## Equus caballus LOC100072403 – Tubulin alpha chain

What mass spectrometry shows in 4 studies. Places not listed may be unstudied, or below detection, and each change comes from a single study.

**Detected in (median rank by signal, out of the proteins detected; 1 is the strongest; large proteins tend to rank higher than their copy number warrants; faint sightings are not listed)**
* sperm — rank 2 of 190 (2 studies, 1 to 3)
* seminal plasma — rank 240 of 550 (1 study)
* myofibroblasts — rank 720 of 3200 (1 study)